## VIT_12s0035g00280 (Transmembrane 9 superfamily member), Vitis vinifera

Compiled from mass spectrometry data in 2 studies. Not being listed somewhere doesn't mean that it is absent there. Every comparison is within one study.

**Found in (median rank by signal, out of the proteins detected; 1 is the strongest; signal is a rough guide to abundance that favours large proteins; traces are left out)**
  berry skin (Vitis vinifera with Vitis berlandieri with Vitis riparia)  #490 of 1000 (1 study)
  leaf petiole (Vitis vinifera with Grapevine red blotch virus)  #1000 of 4000 (1 study)
  berry skin  #530 of 1000 (1 study)
  berry skin (Vitis vinifera with Vitis labrusca)  #490 of 820 (1 study)
  young leaf  #880 of 2400 (1 study)
  young leaf (Vitis vinifera with Grapevine red blotch virus)  #880 of 2400 (1 study)
  leaf petiole  #1100 of 3900 (1 study)
  leaf (Vitis vinifera with Grapevine red blotch virus)  #1600 of 3000 (1 study)
  leaf  #1800 of 2900 (1 study)